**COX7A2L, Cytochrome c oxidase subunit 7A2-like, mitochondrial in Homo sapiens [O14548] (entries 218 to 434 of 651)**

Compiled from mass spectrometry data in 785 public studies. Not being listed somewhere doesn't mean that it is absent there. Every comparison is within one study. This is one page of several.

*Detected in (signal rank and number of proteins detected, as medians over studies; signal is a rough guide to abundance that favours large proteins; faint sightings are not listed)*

- A549-hACE2 cells (Homo sapiens with Severe acute respiratory syndrome coronavirus 2); #2700 of 6700 (1 study)
- Mast97 cells; #3100 of 8700 (1 study)
- colon cancer cells; #2600 of 6100 (1 study)
- SW480 cells; #2900 of 7400 (6 studies, 1600 to 4300)
- breast cell lines; #1600 of 2300 (1 study)
- KM12C cells; #2800 of 6800 (1 study)
- differentiated neurons; #1900 of 3200 (1 study)
- SNU-C5 cells; #3000 of 8000 (1 study)
- CD8+ CAR-T cells; #2700 of 6400 (1 study)
- U251 cells; #2500 of 5400 (3 studies, 2200 to 3100)
- bladder cancer cell lines; #2400 of 4900 (1 study)
- esophagus; #2600 of 5900 (2 studies, 1800 to 3400)
- Caco-2 cells; #2700 of 6300 (2 studies, 2100 to 3300)
- BT-20 cells; #3100 of 8100 (1 study)
- prostate tumor orthograft (Homo sapiens with Mus musculus); #1800 of 3000 (1 study)
- T-REx-293 cells; #2900 of 7100 (2 studies, 2500 to 3300)
- low-grade serous ovarian carcinoma cell lines; #2500 of 5500 (1 study)
- glioblastoma tumor; #1900 of 3100 (1 study)
- skin mast cells; #1800 of 2900 (1 study)
- podocytes; #1800 of 2700 (2 studies, 1700 to 1800)
- K562 cells; #2800 of 6500 (14 studies, middle half 2500 to 2900)
- aortic endothelial cells; #3200 of 8600 (1 study)
- Huh7 cells; #3000 of 7400 (9 studies, middle half 2500 to 3700)
- H441 cells; #3000 of 7600 (3 studies, 1100 to 3800)
- skin; #2500 of 5300 (2 studies)
- pancreatic cancer cells; #2600 of 5900 (2 studies, 1900 to 3400)
- KM12SM cells; #2800 of 6700 (1 study)
- cervical squamous cell carcinoma cells; #2800 of 6300 (1 study)
- KURAMOCHI cells; #2500 of 5100 (1 study)
- osteoblasts; #2900 of 7100 (1 study)
- A375R cells; #2600 of 5600 (1 study)
- cultured cancer cells; #3200 of 8300 (1 study)
- skeletal muscle myotubes; #2100 of 3600 (1 study)
- trophectoderm stem cells; #1900 of 3000 (1 study)
- craniopharyngioma; #2100 of 3600 (1 study)
- CD34+ bone marrow cells; #2200 of 4100 (1 study)
- Huh7 cells (Homo sapiens with MERS coronavirus); #2900 of 6900 (1 study)
- lung endothelial cells; #3300 of 8500 (1 study)
- iPSC-derived neurons; #2900 of 6900 (3 studies, 1800 to 3500)
- HT-29 cells; #3200 of 8300 (4 studies, 1700 to 4800)
- NCI-H292 cells; #2700 of 6000 (1 study)
- brain endothelial cells; #3300 of 8500 (1 study)
- BE(2)-C cells; #3100 of 7400 (1 study)
- kidney endothelial cells; #3300 of 8500 (1 study)
- SU.86.86 cells; #3200 of 7900 (1 study)
- induced neurons; #3100 of 7600 (3 studies, 2100 to 3300)
- NCI-H1975 cells; #3200 of 7900 (1 study)
- osteosarcoma cells; #3000 of 7100 (1 study)
- liver spheroids; #2800 of 5900 (1 study)
- induced pluripotent stem cells; #3100 of 7500 (10 studies, middle half 2100 to 4100)
- TT cells; #3200 of 8100 (1 study)
- ovarian tumor; #3100 of 7300 (3 studies, 2100 to 4200)
- HEK293 cells; #3000 of 7000 (29 studies, middle half 2300 to 4300)
- ileum; #2200 of 3500 (1 study)
- adipose tissue mast cells; #2000 of 3000 (1 study)
- LGG275 astrocytoma cells; #2700 of 5300 (1 study)
- HK-2 cells (Homo sapiens with Severe acute respiratory syndrome coronavirus 2); #2400 of 4300 (1 study)
- stem cell-derived cardiomyocyte aggregates; #2300 of 4000 (1 study)
- SD-1 cells; #2800 of 5700 (1 study)
- HUVEC; #3400 of 8500 (3 studies, 3100 to 3800)
- blood; #2100 of 3400 (1 study)
- THP-1 macrophages; #2700 of 5500 (4 studies, 2400 to 3200)
- RPMI-8226 cells; #2900 of 6200 (2 studies, 2600 to 3100)
- glioblastoma cells; #3000 of 6800 (4 studies, 2200 to 4400)
- NCI-H1568 cells; #3100 of 7200 (1 study)
- LNCaP AI cells; #3000 of 6700 (1 study)
- MDA-MB-231 cells; #2600 of 5000 (20 studies, middle half 2200 to 3300)
- brain microvascular endothelial cells; #2900 of 6300 (2 studies, 2800 to 3100)
- OMM2.3 cells; #2100 of 3300 (1 study)
- HCT116 cells; #2900 of 6000 (23 studies, middle half 2200 to 3100)
- MOLT-4 cells; #2900 of 6100 (1 study)
- granulosa cells; #2200 of 3400 (1 study)
- pancreatic islets; #2800 of 5800 (2 studies, 2200 to 3500)
- SK-MEL-28 cells; #3900 of 11000 (1 study)
- N/TERT-1 keratinocytes; #3100 of 6900 (1 study)
- embryonic stem cells; #3200 of 7200 (5 studies, 1700 to 4000)
- rectal cancer; #2400 of 4000 (1 study)
- iPSC-derived neuronal cells; #3300 of 7600 (1 study)
- pancreatic tumor; #3400 of 8200 (2 studies, 3100 to 3700)
- RH36 cells; #2500 of 4300 (1 study)
- Flp-In T-REx 293 cells; #3500 of 8300 (1 study)
- AsPC-1 cells; #3100 of 6700 (1 study)
- memory T cells; #2900 of 5500 (1 study)
- cardiac endothelial cells; #3500 of 8400 (1 study)
- umbilical vein endothelial cells; #3000 of 6200 (2 studies, 2200 to 3900)
- U1 cells (Homo sapiens with Human immunodeficiency virus 1); #3100 of 6400 (1 study)
- HEK293T cells; #3300 of 7000 (23 studies, middle half 2200 to 4100)
- neural stem cells; #3600 of 8400 (2 studies, 2600 to 4500)
- liver endothelial cells; #3600 of 8400 (1 study)
- pancreatic tumor epithelium; #2200 of 3200 (1 study)
- tumor; #3100 of 6200 (1 study)
- lung tumor; #2700 of 4700 (3 studies, 1800 to 3200)
- THP-1 cells; #3100 of 6100 (8 studies, middle half 2700 to 3500)
- dermal lymphatic endothelial cells; #2700 of 4600 (1 study)
- H4 neuroglioma cells; #2300 of 3500 (1 study)
- lung adenocarcinoma cells; #3300 of 7100 (2 studies, 1700 to 4900)
- UM-UC-3 cells; #2800 of 5200 (1 study)
- pancreas; #3100 of 6200 (3 studies, 2800 to 3200)
- RKO cells; #3200 of 6600 (4 studies, 2100 to 3600)
- U-87 MG cells; #3500 of 7900 (2 studies, 2200 to 4800)
- cardiac microtissue; #2300 of 3300 (1 study)
- HMC3 cells; #3600 of 8100 (2 studies, 2100 to 5000)
- T cells; #2900 of 5300 (2 studies, 2300 to 3400)
- HFFF-TERT fibroblasts (Homo sapiens with Human betaherpesvirus 5); #3300 of 7000 (2 studies, 2500 to 4100)
- fibroblasts (Homo sapiens with Human betaherpesvirus 5); #3300 of 6900 (1 study)
- THP-1 cells (Homo sapiens with Semliki Forest virus); #2800 of 4900 (1 study)
- platelets; #2400 of 3500 (3 studies, 2100 to 2400)
- Huh7 cells (Homo sapiens with SARS coronavirus); #3200 of 6500 (1 study)
- DAOY cells; #3400 of 7000 (1 study)
- A431/CCKBR cells; #2400 of 3500 (1 study)
- glioma stem cells; #3700 of 8500 (2 studies, 3200 to 4300)
- synovial membrane; #3400 of 7000 (1 study)
- peripheral blood leukocytes; #2600 of 4100 (1 study)
- lentoid bodies; #3800 of 8700 (1 study)
- RD cells; #3600 of 7700 (2 studies, 3400 to 3800)
- naive T cells; #3000 of 5400 (1 study)
- Ramos cells; #3400 of 6700 (2 studies, 3300 to 3400)
- A2780 cells; #3500 of 7300 (3 studies, 3400 to 4800)
- Caco-2 cells (Homo sapiens with Severe acute respiratory syndrome coronavirus 2); #2900 of 4900 (3 studies, 2100 to 3100)
- carotid atherosclerotic plaque; #2800 of 4400 (1 study)
- U937 cells; #3300 of 6400 (3 studies, 2700 to 4000)
- A549 cells (Homo sapiens with Human adenovirus C serotype 5); #3100 of 5600 (1 study)
- cultured adipocytes; #3200 of 6000 (1 study)
- 451Lu cells; #2600 of 4000 (1 study)
- kidney organoids; #2700 of 4200 (1 study)
- BT-549 cells; #3500 of 7200 (2 studies, 3500 to 3600)
- NCI-H660 cells; #4100 of 9500 (1 study)
- Panc 10.05 cells; #3100 of 5500 (1 study)
- dermal fibroblasts; #3200 of 5800 (3 studies, 2600 to 3500)
- OCI-Ly1 cells; #3700 of 7900 (1 study)
- skull; #3000 of 5100 (1 study)
- MEG-01 cells; #3600 of 7300 (2 studies, 3000 to 4200)
- SK-BR-3 cells; #3100 of 5600 (1 study)
- SK-MEL-239 cells; #2900 of 4700 (1 study)
- A549-ACE2 cells (Homo sapiens with Severe acute respiratory syndrome-related coronavirus); #2900 of 4800 (1 study)
- SH-SY5Y cells; #3700 of 7500 (10 studies, middle half 3200 to 4300)
- medulloblastoma; #3700 of 7700 (2 studies, 3600 to 3800)
- HEL cells; #3200 of 5500 (1 study)
- prostate cancer cells; #3900 of 8400 (2 studies)
- A549-ACE2 cells; #2800 of 4300 (1 study)
- SiHa cells (Homo sapiens with Human papillomavirus type 16); #2700 of 3900 (1 study)
- HAP1 cells; #3600 of 7200 (7 studies, 2100 to 4800)
- medulloblastoma tumor; #3900 of 8300 (1 study)
- A375 cells; #3400 of 6400 (8 studies, middle half 2700 to 3900)
- SUM159PT cells; #3200 of 5600 (4 studies, 2400 to 3900)
- lung; #3300 of 5800 (5 studies, 1600 to 4700)
- GSC456 glioblastoma stem cells; #3600 of 7000 (1 study)
- fibroblasts (Homo sapiens with human cytomegalovirus); #3500 of 6600 (1 study)
- blood outgrowth endothelial cells; #4000 of 8300 (1 study)
- AGS cells; #3100 of 5200 (2 studies, 2900 to 3400)
- HSMM-C3 cells; #2800 of 4100 (1 study)
- GAMG cells; #3600 of 7000 (2 studies, 3400 to 3900)
- kidney tubular epithelial cells; #4200 of 9200 (1 study)
- Burkitt lymphoma tumor; #3000 of 4900 (1 study)
- iPSC-derived neural cells; #4000 of 8300 (1 study)
- A549-ACE2 cells (Homo sapiens with Severe acute respiratory syndrome coronavirus 2); #3000 of 4800 (1 study)
- LPS141 cells; #3600 of 6600 (1 study)
- head and neck squamous cell carcinoma tumor; #4200 of 9200 (1 study)
- iPSC-derived astrocytes; #3600 of 6800 (4 studies, 1400 to 4200)
- ME-1 cells; #3300 of 5800 (1 study)
- HMy2.C1R cells; #3900 of 7700 (1 study)
- HFFF-TERT fibroblasts; #3700 of 6900 (2 studies, 2900 to 4500)
- HFFF-TERT fibroblasts (Homo sapiens with Vaccinia virus); #3700 of 6900 (2 studies, 2900 to 4500)
- AML blasts; #3400 of 5800 (2 studies, 2200 to 4500)
- blood neutrophils; #3000 of 4500 (2 studies, 2500 to 3400)
- SW620 cells; #3700 of 6800 (3 studies, 3400 to 4500)
- liver sinusoidal endothelial cells; #3700 of 6800 (1 study)
- SNU-387 cells; #3600 of 6300 (2 studies, 3300 to 3800)
- 143B cells; #3000 of 4500 (1 study)
- MOLM-13 cells; #3900 of 7600 (2 studies, 3800 to 4000)
- SKOV3-IP1 cells; #3600 of 6300 (1 study)
- ARPE-19 cells; #3700 of 6600 (2 studies, 2500 to 4800)
- 1321N1 cells; #4700 of 11000 (1 study)
- BT-474 cells; #4000 of 7700 (2 studies, 3700 to 4300)
- ML-2 cells; #3500 of 5800 (1 study)
- SIG-M5 cells; #3500 of 5800 (1 study)
- HFFF2 cells (Homo sapiens with Human betaherpesvirus 5); #3800 of 6800 (1 study)
- breast; #3700 of 6600 (2 studies, 3500 to 4000)
- KM12 cells; #3400 of 5500 (2 studies, 2400 to 4400)
- tumor pericytes; #3400 of 5600 (1 study)
- pancreatic neuroendocrine neoplasm; #3800 of 7000 (1 study)
- iPSC-derived astrocytes (Homo sapiens with JC polyomavirus); #4000 of 7600 (1 study)
- OE33 cells; #3400 of 5500 (1 study)
- Ewing sarcoma xenograft tumors (Homo sapiens with Mus musculus); #3500 of 5600 (1 study)
- KG-1 cells; #3600 of 6000 (1 study)
- Jurkat cells; #4000 of 7500 (3 studies, 3600 to 4500)
- SKM-1 cells; #3600 of 6000 (1 study)
- T24 cells; #3500 of 5700 (3 studies, 2000 to 4100)
- MEL202 R625G-DEG cells; #4200 of 7900 (1 study)
- MM.1S cells; #3900 of 6800 (3 studies, 3800 to 4600)
- MDA-MB-231-LM2 cells; #3500 of 5600 (1 study)
- bone marrow mesenchymal stromal cells; #3600 of 5800 (1 study)
- bone marrow plasma cells; #3600 of 5900 (1 study)
- hepatic stellate cells; #3800 of 6400 (1 study)
- A-498 cells; #4100 of 7400 (1 study)
- MIA PaCa-2 cells; #3900 of 6800 (5 studies, 2000 to 4200)
- cerebral organoids; #4000 of 7200 (4 studies, 2800 to 4600)
- luminal progenitor cells; #3600 of 5800 (1 study)
- iPSC-derived cardiac cells; #3900 of 6800 (1 study)
- ovarian clear cell carcinoma cells; #3700 of 6100 (1 study)
- H4 cells; #3400 of 5100 (1 study)
- vertebra; #3600 of 5700 (1 study)
- VCaP cells; #3800 of 6300 (2 studies, 3500 to 4100)
- cortical organoids; #3700 of 6100 (1 study)
- cholangiocytes; #4200 of 7500 (1 study)
- QBI-293 cells; #4000 of 7000 (1 study)
- MelJuSo cells; #3900 of 6700 (1 study)
- iPSC-derived retinal pigment epithelium; #4200 of 7600 (1 study)
- EOL-1 cells; #3700 of 5900 (1 study)
- SK-OV-3 cells; #3400 of 4800 (1 study)
- LX-2 cells; #4200 of 7300 (2 studies, 3600 to 4700)
- LS1034 cells; #4400 of 7900 (1 study)
- melanoma; #3900 of 6100 (2 studies, 3000 to 4700)
- stem cell-derived cerebral organoids; #3700 of 5600 (1 study)
- HL-60 cells; #3700 of 5500 (2 studies)
- SK-N-BE(2) cells (Homo sapiens with Human alphaherpesvirus 3); #3700 of 5600 (1 study)
- 22Rv1 cells; #4100 of 6700 (3 studies, 3900 to 4300)